## gtf2h1 (Gtf2h1-prov protein) in Xenopus laevis

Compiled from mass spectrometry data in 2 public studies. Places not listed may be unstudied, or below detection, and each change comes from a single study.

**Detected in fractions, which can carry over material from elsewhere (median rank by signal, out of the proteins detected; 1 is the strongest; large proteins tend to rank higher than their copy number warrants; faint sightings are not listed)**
  egg extract, chromatin: rank 230 of 1100 (1 study)

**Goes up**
  sperm chromatin re-isolated from Xenopus laevis egg extract; UV-C irradiated DNA vs untreated DNA: 3.5× (n=4)
  chromatin-bound proteins from sperm chromatin incubated in Xenopus laevis egg extract; UV-C (2000 J/m2) treated vs untreated sperm chromatin, both in mock-depleted extract: 2× (n=4)